## Extracellular ATP versus LPS priming alone in wild-type mouse bone marrow-derived macrophages: glycolytic intermediates

LPS-primed wild-type mouse bone marrow-derived macrophages were given 5 mM ATP for 30 minutes, the second signal that activates the NLRP3 inflammasome through the P2X7 receptor. They were compared with cells that received LPS priming only. Sugar phosphates and glycolytic intermediates were measured by targeted LC-MS/MS after cold methanol extraction.

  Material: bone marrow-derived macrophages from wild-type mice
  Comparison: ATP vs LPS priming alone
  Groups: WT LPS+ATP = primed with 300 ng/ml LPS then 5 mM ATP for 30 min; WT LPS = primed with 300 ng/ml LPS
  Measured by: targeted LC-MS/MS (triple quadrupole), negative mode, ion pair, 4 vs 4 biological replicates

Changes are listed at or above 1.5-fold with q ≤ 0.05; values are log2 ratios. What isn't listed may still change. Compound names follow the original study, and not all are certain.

Of 7 compounds compared, 6 were higher and none lower in “WT LPS+ATP” than in “WT LPS”.

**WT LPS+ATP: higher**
  Phosphoenolpyruvic acid [+5.2, 4/4 agree]
  2,3-Bisphosphoglyceric acid [+4.3, 4/4 agree]
  3-Phosphoglyceric acid or 2-Phosphoglyceric acid [+3.7, 4/4 agree]
  Glucose 6-phosphate or Fructose 6-phosphate [+3.6, 4/4 agree]
  Glucose 1-phosphate [+3.4, 4/4 agree]
  Fructose 1,6-bisphosphate [+2.7, 4/4 agree]

Intermediates along the whole glycolytic pathway accumulate, from the hexose phosphates through fructose 1,6-bisphosphate to the phosphoglycerates and phosphoenolpyruvate. The largest rises come in the lower, triose part of the pathway. Glycerol 3-phosphate does not share this response, which argues against a uniform shift in signal.